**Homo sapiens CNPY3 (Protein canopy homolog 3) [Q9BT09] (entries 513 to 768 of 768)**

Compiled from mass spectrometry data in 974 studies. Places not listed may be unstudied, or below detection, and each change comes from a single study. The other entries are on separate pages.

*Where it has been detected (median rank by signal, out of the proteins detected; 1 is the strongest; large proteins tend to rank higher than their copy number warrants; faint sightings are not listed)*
  skin | rank 2900 of 5400 (1 study)
  LPS141 cells | rank 3200 of 6600 (1 study)
  trophectoderm-like cells | rank 3600 of 8600 (1 study)
  esophagus | rank 3000 of 6000 (1 study)
  HCC1937 cells | rank 2500 of 4100 (1 study)
  UPMM3 cells | rank 2200 of 3200 (1 study)
  RPE1 cells | rank 2700 of 4600 (3 studies, 1600 to 2800)
  exocrine pancreas parenchyma | rank 3000 of 5900 (1 study)
  CD4+ CAR-T cells | rank 2800 of 5100 (1 study)
  brainstem | rank 2500 of 4000 (1 study)
  SK-MEL-147 cells | rank 3500 of 8000 (1 study)
  cortical organoids | rank 2800 of 4900 (3 studies, 1700 to 3000)
  WM239A cells | rank 3400 of 7200 (1 study)
  bile duct | rank 2700 of 4600 (1 study)
  hippocampal graft (Homo sapiens with Mus musculus) | rank 3500 of 7600 (1 study)
  kidney cortex | rank 3200 of 6200 (1 study)
  aortic smooth muscle cells | rank 2900 of 5300 (1 study)
  Ewing sarcoma xenograft tumors (Homo sapiens with Mus musculus) | rank 3000 of 5600 (1 study)
  EA.hy926 cells | rank 3600 of 7900 (2 studies, 3200 to 4000)
  D283 Med cells | rank 4000 of 9600 (1 study)
  foreskin fibroblasts | rank 3500 of 7200 (1 study)
  KM12 cells | rank 3000 of 5500 (2 studies, 2600 to 3400)
  nasal epithelium ALI culture | rank 2700 of 4300 (1 study)
  A375 cells | rank 3200 of 6200 (10 studies, middle half 2800 to 3900)
  cerebellum | rank 2600 of 3900 (1 study)
  Huh7 xenograft tumor (Homo sapiens with Mus musculus) | rank 2700 of 4400 (1 study)
  BJ-5ta cells | rank 3300 of 6400 (1 study)
  RCC4 cells | rank 3300 of 6300 (1 study)
  perirhinal cortex | rank 2900 of 4900 (1 study)
  medulloblastoma | rank 3600 of 7700 (2 studies, 2200 to 5000)
  A549 cells (Homo sapiens with Severe acute respiratory syndrome coronavirus 2) | rank 2800 of 4500 (3 studies, 1900 to 2900)
  HFF-1 cells | rank 3000 of 5400 (3 studies, 2300 to 3100)
  HFF-1 cells (Homo sapiens with Human betaherpesvirus 5) | rank 2900 of 5100 (1 study)
  heart left ventricle | rank 3400 of 6800 (2 studies, 3200 to 3600)
  ileum | rank 2500 of 3500 (1 study)
  left atrium | rank 3000 of 5300 (1 study)
  nasal epithelium ALI culture (Homo sapiens with Severe acute respiratory syndrome coronavirus 2) | rank 2700 of 4300 (1 study)
  N/TERT keratinocytes | rank 2800 of 4700 (1 study)
  MelJuSo cells | rank 3400 of 6700 (1 study)
  OVCAR-3 cells | rank 3900 of 8700 (2 studies, 3700 to 4100)
  colon organoids | rank 3600 of 7500 (1 study)
  A549 cells (Homo sapiens with Human adenovirus C serotype 5) | rank 3200 of 5600 (1 study)
  GP2d cells | rank 3300 of 6200 (1 study)
  BT-474 cells | rank 3300 of 6100 (3 studies, 2800 to 4100)
  keratinocytes | rank 2700 of 4200 (3 studies, 1600 to 2700)
  AsPC-1 cells | rank 3500 of 6700 (1 study)
  OV81.2 cells | rank 3600 of 7200 (1 study)
  bronchial epithelial cells | rank 3200 of 5500 (1 study)
  HepAD38 cells | rank 2900 of 4400 (1 study)
  OVCAR-8 cells | rank 3500 of 6600 (1 study)
  brain microvascular endothelial cells | rank 3200 of 5300 (3 studies, 3100 to 3300)
  pancreatic stroma | rank 3200 of 5300 (1 study)
  colon goblet cells | rank 3600 of 6800 (1 study)
  MDA-MB-415 cells | rank 2800 of 4000 (1 study)
  bronchial epithelial cells (Homo sapiens with Severe acute respiratory syndrome coronavirus 2) | rank 3200 of 5400 (1 study)
  white matter | rank 3700 of 6900 (1 study)
  HaCaT cells | rank 4000 of 8400 (3 studies, 3400 to 4900)
  H1299 cells | rank 3800 of 7300 (3 studies, 1900 to 4400)
  MCF10A cells | rank 3800 of 7200 (5 studies, 2200 to 5100)
  skull bone marrow | rank 2900 of 4300 (1 study)
  PEO1 cells | rank 3600 of 6300 (1 study)
  intracellular in epithelial cells (Pseudomonas aeruginosa with Homo sapiens) | rank 3000 of 4200 (1 study)
  HFFF-TERT fibroblasts (Homo sapiens with Human betaherpesvirus 5) | rank 3800 of 7000 (2 studies, 3300 to 4400)
  renal proximal tubular epithelial cells (Homo sapiens with BK polyomavirus) | rank 4000 of 7500 (1 study)
  SW1990 cells | rank 3900 of 7000 (1 study)
  MDA-MB-231-LM2 cells | rank 3400 of 5600 (1 study)
  cholangiocytes | rank 4000 of 7500 (1 study)
  NIH:OVCAR-3 cells | rank 3300 of 4900 (1 study)
  stem cell-derived cerebral organoids | rank 3500 of 5600 (1 study)
  testis | rank 3500 of 5700 (1 study)
  fibroblasts (Homo sapiens with Murine respirovirus) | rank 4000 of 7300 (1 study)
  transplanted colon organoids | rank 3800 of 6700 (1 study)
  A375R cells | rank 3500 of 5600 (1 study)
  oral squamous cell carcinoma | rank 3100 of 4600 (1 study)
  bronchial epithelial cells (Homo sapiens with Severe acute respiratory syndrome-related coronavirus) | rank 3400 of 5400 (1 study)
  HCCLM3 cells | rank 3600 of 5800 (1 study)
  myocardium | rank 3600 of 6000 (1 study)
  VL-17A cells | rank 3700 of 6100 (1 study)
  SW620 cells | rank 3900 of 6800 (3 studies, 3700 to 4300)
  KYSE-270 cells | rank 4300 of 8300 (1 study)
  renal proximal tubular epithelial cells | rank 4100 of 7500 (1 study)
  HFFF-TERT fibroblasts (Homo sapiens with human cytomegalovirus) | rank 3600 of 5800 (1 study)
  dermal microvascular endothelial cells | rank 3900 of 6700 (2 studies, 3700 to 4200)
  Flp-In 293 cells | rank 4200 of 7700 (1 study)
  urothelial cells (Homo sapiens with BK polyomavirus) | rank 4300 of 7500 (1 study)
  UM-UC-3 cells | rank 3500 of 5200 (1 study)
  urothelial cells | rank 4300 of 7500 (1 study)
  CA1 region of hippocampus | rank 3600 of 5300 (1 study)
  skin tumor | rank 4000 of 6500 (1 study)
  HAP1 cells | rank 4200 of 7100 (8 studies, middle half 3700 to 4400)
  anterior lens capsule | rank 3700 of 5500 (1 study)
  HEL cells | rank 3700 of 5500 (1 study)
  liver sinusoidal endothelial cells | rank 4200 of 6800 (1 study)
  head and neck squamous cell carcinoma tumor | rank 4900 of 9200 (1 study)
  TIG-3 cells | rank 4200 of 6700 (1 study)
  HaCaT cells (Homo sapiens with Human alphaherpesvirus 1) | rank 3900 of 5800 (1 study)
  kidney tubulointerstitium | rank 4300 of 6800 (1 study)
  iPSC-derived endothelial cells | rank 4300 of 6700 (1 study)
  IMR-90 cells | rank 4600 of 7500 (1 study)
  NCI-H1568 cells | rank 4500 of 7200 (1 study)
  medulloblastoma tumor | rank 5100 of 8300 (1 study)
  SW1463 cells | rank 5400 of 8600 (1 study)

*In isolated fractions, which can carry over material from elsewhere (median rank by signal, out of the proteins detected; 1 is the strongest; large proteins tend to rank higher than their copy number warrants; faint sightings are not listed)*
  HEK293T cells, REEP5-positive ER membrane vesicles | rank 220 of 3700 (1 study)
  THP-1 macrophages, culture medium | rank 100 of 430 (1 study)
  MDA-MB-231 cells, perchloric acid-soluble fraction | rank 130 of 540 (1 study)
  THP-1 macrophages, lipid droplets | rank 230 of 1600 (1 study)
  MDA-MB-231 cells, membranes | rank 470 of 4300 (1 study)
  myeloma plasma cells, cell surface | rank 320 of 2000 (1 study)
  neuroblastoma xenograft, plasma membrane | rank 530 of 4300 (1 study)
  metastatic melanoma tissue, extracellular vesicles | rank 700 of 6000 (1 study)
  aorta, heparin cation exchange peak | rank 400 of 1900 (1 study)
  HEK293T cells, SEC61b-positive ER membrane vesicles | rank 400 of 1700 (1 study)
  NBL-S cells, plasma membrane | rank 690 of 4800 (1 study)
  SH-SY5Y cells, extracellular neuromelanin-like granules | rank 460 of 1900 (1 study)
  SH-SY5Y cells, cell surface | rank 520 of 2300 (1 study)
  3D bone model, culture medium | rank 510 of 2300 (1 study)
  K562 cells, mitochondria soluble fraction | rank 560 of 2200 (1 study)
  SH-SY5Y cells, plasma membrane | rank 820 of 4600 (1 study)
  HEK293 cells, mitochondria | rank 1000 of 6900 (3 studies, 690 to 1500)
  MDA-MB-231 cells, nucleus | rank 880 of 4600 (1 study)
  NLF cells, plasma membrane | rank 920 of 4300 (1 study)
  retinal pigment epithelium, mitochondria-enriched fraction | rank 950 of 4100 (1 study)
  HEK293F cells, microsomes | rank 890 of 3500 (1 study)
  K562 cells, mitochondria | rank 850 of 3100 (1 study)
  A549 cells, early endosomes (Homo sapiens with Influenza A virus) | rank 1300 of 7400 (1 study)
  plasma cells, cell surface | rank 920 of 3500 (1 study)
  iPSC-derived astrocytes, culture medium | rank 890 of 3100 (1 study)
  A549 cells, late endosomes (Homo sapiens with Influenza A virus) | rank 1400 of 7200 (1 study)
  SK-N-BE(2)-C cells, plasma membrane | rank 1200 of 4900 (1 study)
  IMR-90 cells, soluble fraction | rank 1500 of 7100 (1 study)
  K562 cells, lysosomes | rank 1100 of 3700 (1 study)
  NGP cells, plasma membrane | rank 1400 of 5500 (1 study)
  IMR-5 cells, plasma membrane | rank 1300 of 4500 (1 study)
  NB-EBC1 cells, plasma membrane | rank 1400 of 5000 (1 study)
  engineered vascular tissue, soluble extract | rank 2000 of 8100 (1 study)

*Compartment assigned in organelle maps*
  endoplasmic reticulum | U2OS cells, Flp-In 293 cells, MRC-5 cells, fibroblasts, liver, HEK293 cells, SGBS adipocytes, THP-1 cells, iNeurons, CFBE41o- cells, A549 cells

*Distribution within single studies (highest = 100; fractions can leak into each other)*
  haematopoietic and lymphoid cancer cell lines 100, biliary tract cancer cell lines 76, urinary tract cancer cells 73, bone cancer cell lines 73, down to pleura cancer cell lines 28
  HCC1569 cells 100, HCC70 cells 72, HCC1937 cells 68, LCC2 cells 67, down to SK-BR-3 cells 38
  Kupffer cells 100, hepatocytes 40, hepatic stellate cells 11, liver sinusoidal endothelial cells 3
  SUP-B15 cells cell surface 100, BV-173 cells cell surface 73, SEM cells cell surface 42, TOM-1 cells cell surface 35, down to BEL-1 cells cell surface 12
  THP-1 cells 100, OCI-AML2 cells 86, MM1 cells 76, Mono-Mac-6 cells 73, down to UT-7 cells 13
  RPMI-7951 cells 100, SH-4 cells 93, SK-MEL-3 cells 74, G-361 cells 62, down to A375 cells 42
  COG-LL-355h cells 100, Kasumi-10 cells 86, MHH-CALL-4 cells 84, TMD5 cells 80, down to PEER cells 37
  TT cells 100, SU.86.86 cells 39, COR-L24 cells 31, KYSE-270 cells 10
  Jurkat cells 100, SK-N-AS cells 71, CAL-33 cells 53, HEK293T cells 42
  stromal vascular fraction 100, white adipose tissue 39, adipocytes 24
  U2OS cells 100, HCT116 cells 60, RPE1 cells 40, HEK293T cells 32
  HepG2 cells 100, SNU-387 cells 99, PLC/PRF/5 cells 90, SNU-182 cells 69, down to HuH-1 cells 14
  A431 cells 100, SK-MEL-2 cells 61, MCF7 cells 60, Jurkat cells 45, down to SK-MEL-147 cells 24
  Panc 10.05 cells 100, HPAC cells 87, PANC-1 cells 80, MIA PaCa-2 cells 79, down to SW1990 cells 42
  HepG2 cells 100, SNU-387 cells 100, PLC/PRF/5 cells 90, SNU-182 cells 69, down to PH5CM-LTb1 cells 10
  NCI-H23 cells culture medium 100, NCI-H1437 cells culture medium 59, NCI-H1975 cells culture medium 40
  CaOV3 cells 100, OVSAHO cells 66, IGROV1 cells 64, SK-OV-3 cells 63, down to ES-2 cells 17
  NOMO-1 cells 100, MOLM-16 cells 52, K562 cells 31
  fractions of HEK293T cells: REEP5-positive ER membrane vesicles 100, microsomes 7, whole 6
  fractions of HEK293T cells: SEC61b-positive ER membrane vesicles 100, microsomes 31, whole 10
  fractions of MDA-MB-231 cells: motile vesicles 100, large extracellular vesicles 50, blebbisomes 48

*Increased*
  6 Gy irradiation (48 h) vs untreated, in PBRM1 knockout cells [human 1BR3-hTERT immortalized fibroblasts]: 1.5x (n=2)
  22Rv1 prostate cancer cells vs benign RWPE-1 cells, both in MEM [human 22Rv1 prostate cancer cells vs human RWPE-1 benign prostate epithelial cells]: 1.5x (n=3)
  vemurafenib (24 h) vs untreated [human A375 melanoma cells]: 1.6x (n=3)
  doxycycline-induced EWSR1-FLI1 knockdown vs untreated [human A673 Ewing sarcoma cells with doxycycline-inducible EWSR1-FLI1 shRNA]: 1.5x (n=3)
  SARS-CoV-2 infection vs mock [primary human brain astrocytes cultured from healthy cortical tissue]: 1.5x (n=3)
  HIV-1 and SARS-CoV-2 co-infection vs mock [primary human brain astrocytes cultured from healthy cortical tissue]: 1.9x (n=3)
  24 h after induction vs uninduced, both DMSO vehicle [chromatin fraction of human BLaER1 cells]: 1.8x (n=3)
  hESC-macrophage engraftment vs no macrophages, day 3 [engineered cardiac microtissues from human embryonic stem cell-derived cardiomyocytes and fibroblasts]: 1.7x (n=7)
  colorectal cancer tumor vs adjacent normal tissue [colon tissue from colorectal cancer patients]: 1.7x (n=45)
  invasive carcinoma vs FOXJ1-negative epithelium [laser-microdissected epithelial cells from human fallopian tube lesions and high-grade serous carcinoma]: 1.8x (n=6)
  NAA35 knockout vs wild type [human HAP1 cells]: quantified only in NAA35 KO (n=4)
  GTPBP8 knockout vs wild type [mitochondria isolated from human HEK293 cells]: 1.8x (n=3)
  COX6B1 knockout vs wild type [human HEK293 cells]: 1.7x (n=3)
  chronic heat stress 39 °C for 4 days vs 37 °C, wild type [human HEK293T cells]: 2x (n=3)
  chronic heat stress 39 °C for 1 day vs 37 °C, Hsp90α knockout [human HEK293T cells]: 1.5x (n=3)
  chronic heat stress 39 °C for 4 days vs 37 °C, Hsp90α knockout [human HEK293T cells]: 2.5x (n=3)
  chronic heat stress 39 °C for 4 days vs 37 °C, Hsp90β knockout [human HEK293T cells]: 2.1x (n=3)
  vaccinia virus infection (18 h) vs mock [human HFFF-TERT fibroblasts, cell-surface glycoprotein enrichment]: 2.5x (n=2)
  ATRA (10 µM, 72 h) vs no ATRA, wild type [human HL-60 cells]: quantified only in WT 72 h ATRA (n=2)
  Torin2 (24 h) vs DMSO [human HMC3 microglial cells]: 1.7x (n=3)
  SARS-CoV infection (24 h) vs mock [human Huh7 hepatoma cells]: 1.3x (n=3)
  SARS-CoV infection (48 h) vs mock [human Huh7 hepatoma cells]: 1.6x (n=3)
  day 1 vs day 0 of neuronal differentiation [H9 human embryonic stem cells differentiating into induced neurons by NGN2 induction]: 1.4x (n=2)
  day 2 vs day 0 of neuronal differentiation [H9 human embryonic stem cells differentiating into induced neurons by NGN2 induction]: 1.6x (n=2)
  day 4 vs day 0 of neuronal differentiation [H9 human embryonic stem cells differentiating into induced neurons by NGN2 induction]: 1.7x (n=2)
  day 6 vs day 0 of neuronal differentiation [H9 human embryonic stem cells differentiating into induced neurons by NGN2 induction]: 1.6x (n=2); this study has 4 more such comparisons
  ATG12 knockout vs wild type [human H9 embryonic stem cell-derived induced neurons at day 20 of differentiation]: 1.5x (n=4)
  penta ER-phagy receptor knockout vs wild type [human H9 embryonic stem cell-derived induced neurons at day 20 of differentiation]: 1.4x (n=4)
  day 7 of differentiation vs day 0 iPSCs [human Ff-I01 iPSCs differentiated into hepatocyte-like cells in 2D culture]: 1.5x (n=3)
  day 13 of differentiation vs day 0 iPSCs [human Ff-I01 iPSCs differentiated into hepatocyte-like cells in 2D culture]: 1.3x (n=3)
  day 17 of differentiation vs day 0 iPSCs [human Ff-I01 iPSCs differentiated into hepatocyte-like cells in 2D culture]: 2.6x (n=2)
  day 21 of differentiation vs day 0 iPSCs [human Ff-I01 iPSCs differentiated into hepatocyte-like cells in 2D culture]: 2x (n=3)
  10 nM R1881 vs ethanol vehicle [human LNCaP cells grown in charcoal-stripped serum medium]: 1.9x (n=3)
  compound T (48 h) vs DMSO [human LNCaP cells]: 1.5x (n=3)
  MDA-MB-231 triple-negative breast cancer cells vs non-tumorigenic MCF-10A cells [human MDA-MB-231 breast cancer cells vs human MCF-10A breast epithelial cells]: 2.3x (n=9)
  E14 (1 µM, 18 h) vs DMSO [human MM.1S multiple myeloma cells]: 1.7x (n=4)
  RMC-7977 (168 h) vs DMSO [human PANC-1 pancreatic cancer cells]: 1.6x (n=3)
  day 8 vs day 0 of neuronal induction, 2D culture [human ReNcell neural stem cells differentiated into neurons]: 1.5x (n=2)
  day 18 vs day 0 of neuronal induction, 2D culture [human ReNcell neural stem cells differentiated into neurons]: 1.5x (n=2)
  KSR1 knockout vs parental [human SK-MEL-239 BRAF V600E melanoma cells]: 1.9x (n=3)
  4 days vs 0 min of differentiation [human pluripotent stem cells differentiating into cerebral organoids]: 1.3x (n=4)
  FB23-2 (8 µM, 24 h) vs DMSO [patient-derived SU-DIPGXIII diffuse midline glioma cells]: 4x (n=3)
  oxaliplatin vs untreated, both with OGT knockdown [human SW620 colorectal cancer cells]: 3.1x (n=3)
  MVA infection (12 h) vs mock-infected (12 h) [PMA-differentiated human THP-1 macrophages]: 1.5x (n=2)
  MVA infection with cytosine arabinoside (12 h) vs mock-infected (12 h) [PMA-differentiated human THP-1 macrophages]: 1.5x (n=2)
  10 µM L41 (72 h) vs untreated [human U251 glioblastoma cells]: 1.5x (n=3)
  CPSF6 knockdown vs non-silencing control, both at 32 °C [human U-2 OS osteosarcoma cells]: 1.9x (n=4)

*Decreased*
  CR-1-31-B (10 nM, 36 h) vs DMSO [human A375 melanoma cells]: 1.5x (n=4)
  RTCB knockout vs non-targeting control, both pre-treated with interferon alpha [human A549 lung adenocarcinoma cells pre-treated with interferon alpha]: quantified only in NTC control (n=4)
  osteogenic induction for 14 days vs growth medium (day 0), control shRNA cells [human ASC/TERT1 adipose-derived mesenchymal stem cells carrying a control shRNA vector]: 1.9x (n=3)
  EBV infection (2 days) vs uninfected [primary B cells isolated from human peripheral blood and cultured]: 1.4x (n=3)
  EBV infection (4 days) vs uninfected [primary B cells isolated from human peripheral blood and cultured]: 1.6x (n=3)
  subarachnoid hemorrhage vs control [cerebrospinal fluid from human patients]: 1.5x (n=4)
  cortical organoids (BrainPhys medium) vs undifferentiated iPSCs [10-week cortical organoids differentiated from human induced pluripotent stem cells vs human induced pluripotent stem cells (UCLiOO017-A-1 line)]: 2.1x (n=3)
  gefitinib-resistant HCC827/GR vs parental HCC827 [human HCC827 lung adenocarcinoma cells]: 1.6x (n=3)
  ATP5MG-tFT expression vs no fusion protein [human HEK293 Flp-In T-REx cells]: 1.5x (n=4)
  ATP5MG-tFT vs ILE-Deg-tFT expression [human HEK293 Flp-In T-REx cells]: 1.5x (n=4)
  MG132 vs DMSO in cysteine-free medium [human HEK293T cells]: 1.5x (n=4)
  PRMT6 knockout vs none, both in JMJD5 knockout cells [human HepG2 cells]: 1.6x (n=3)
  Zika virus infection vs mock, in empty-vector control cells [human Huh7.5 hepatoma cells transduced with lentivirus]: 1.9x (n=4)
  dengue virus 2 infection vs mock, in empty-vector control cells [human Huh7.5 hepatoma cells transduced with lentivirus]: 1.8x (n=5)
  chronic BRAF-inhibitor resistant vs parental, both DMSO-treated [human K029A melanoma cells]: 2.6x (n=3)
  imatinib-resistant ImR vs parental K562, both drug-free [human K562 chronic myeloid leukemia cells and their imatinib-resistant derivative ImR]: 1.3x (n=4)
  M1 macrophages vs monocytes [monocyte-derived myeloid cells from healthy human blood donors vs monocytes from healthy human blood donors]: 1.8x (n=3)
  M2 macrophages vs monocytes [monocyte-derived myeloid cells from healthy human blood donors vs monocytes from healthy human blood donors]: 1.8x (n=3)
  TA shRNA knockdown vs wild type (10 days) [human MKL-1 Merkel cell carcinoma cells]: 1.8x (n=3)
  day 10 vs day 1 of differentiation, with IGF1 [primary human myotubes differentiated in culture from skeletal muscle myoblasts in serum-free medium]: 1.6x (n=4)
  long-term zinc treatment vs untreated [human PC-3 prostate cancer cells]: quantified only in PC-3 control (n=3)
  enlarged cells vs contact-inhibited cells, both in palbociclib for 6 days [human RPE1 cells arrested in G1 with palbociclib]: 1.4x (n=3)
  10 µM TBBPA vs DMSO (8 days) [in vitro differentiated human SGBS adipocytes]: 1.5x (n=4)
  FT671 vs DMSO, undifferentiated [human SH-SY5Y neuroblastoma cells]: 1.6x (n=3)
  MZ1-resistant vs parental [human SUM159 breast cancer cells]: 1.6x (n=4)
  temozolomide for 6 days vs untreated [human U251 glioblastoma cells under continuous temozolomide treatment]: 1.9x (n=5)
  32 °C vs 37 °C in non-silencing control cells [human U-2 OS osteosarcoma cells]: 2.6x (n=4)
  32 °C vs 37 °C in CPSF6 knockdown cells [human U-2 OS osteosarcoma cells]: 2x (n=4)
  TBXT-inhibiting DARPin D4 vs control DARPin E3_5, both with non-targeting sgRNA [human UM-Chor1 chordoma cells expressing Cas9]: 1.9x (n=3)
  TBXT-inhibiting DARPin D4 vs control DARPin E3_5, both with IGFBP3 knockout [human UM-Chor1 chordoma cells expressing Cas9]: 1.9x (n=3)
  TA shRNA knockdown vs wild type (10 days) [human WaGa Merkel cell carcinoma cells]: 1.8x (n=3)

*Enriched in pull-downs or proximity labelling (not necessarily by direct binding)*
  FLAG-SCRIB pull-down vs control pull-down [anti-FLAG pull-downs from human HEK293T cells]: quantified only in SCRIB bait (n=9)
  GPER1-APEX2 proximity labelling vs APEX2-NES control [streptavidin pull-downs of biotinylated proteins from human HEK293T cells transiently expressing APEX2 fusion proteins]: quantified only in GPER1-APEX2 (n=3)
  GPER1-APEX2 with estradiol vs APEX2-NES control [streptavidin pull-downs of biotinylated proteins from human HEK293T cells transiently expressing APEX2 fusion proteins]: quantified only in GPER1-APEX2 + E2 (n=3)
  LOX-BioID pull-down vs control pull-down [streptavidin pull-downs from human MDA-MB-468 cells]: quantified only in LOX BioID (n=3)

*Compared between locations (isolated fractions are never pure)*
  primary adipocytes vs stromal vascular fraction [Homo sapiens]: 3.9x lower (n=7)
  heparin cation exchange peak vs protein extract [guanidine-HCl extracts of thoracic aortic aneurysm tissue from patients]: 25x higher (n=4)
  density fraction 4 (endo-lysosomal-enriched EVs) vs fraction 1 (plasma membrane-enriched EVs) [extracellular vesicles isolated by density gradient from postmortem brain tissue of individuals with Alzheimer's disease]: 2x higher (n=8)
  membrane/organelle fraction vs cytosol, resting cells [Homo sapiens CD4+ T cells]: 3x higher (n=3)
  CD8+ T cells vs B cells [Homo sapiens]: 2.2x lower (n=4)
  nuclear fraction vs cytoplasmic fraction [Homo sapiens HEK293F cells]: quantified only in cytoplasm input (n=4)
  microsomes vs cell lysate [human HEK293T cells expressing cleavable epitope-tagged SEC61b]: 2.5x higher (n=3)
  hepatic stellate cells vs hepatocytes [Homo sapiens]: 2.6x lower (n=3)
  HepG2 cells vs PH5CH hepatocytes [Homo sapiens]: 3.2x higher (n=3)
  HLE cells vs PH5CH hepatocytes [Homo sapiens]: 2.1x higher (n=3)
  HUVECs vs iPSCs [Homo sapiens]: 2.7x lower (n=3)
  neurites vs somata, wild-type ZNF804A [Homo sapiens iPSC-derived cortical neurons]: 1.6x lower (n=5)
  KURAMOCHI vs CAOV3 cells [Homo sapiens]: 1.8x lower (n=6)
  liver sinusoidal endothelial cells vs hepatocytes [Homo sapiens]: 12x lower (n=3)
  monocytes vs CD8+ T cells [Homo sapiens]: 8x higher (n=4)
  RKO cells vs iPSCs [Homo sapiens]: 1.3x lower (n=3)
  whole adipose tissue vs stromal vascular fraction [Homo sapiens]: 2.5x lower (n=7)